B0491.7 Diphthine synthase in Caenorhabditis elegans

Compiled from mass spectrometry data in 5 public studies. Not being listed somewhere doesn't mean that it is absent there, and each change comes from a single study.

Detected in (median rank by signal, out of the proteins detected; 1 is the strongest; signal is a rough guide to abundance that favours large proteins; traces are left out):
- whole body  no. 2200 of 5100 (2 studies, 1300 to 3100)
- young adult  no. 2300 of 5400 (1 study)
- whole organism  no. 2500 of 4100 (2 studies, 2000 to 3100)

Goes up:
- ncl-1 RNAi vs control RNAi at adult day 6 — whole adult Caenorhabditis elegans worms fed E. coli HT115 — 2-fold (n=5)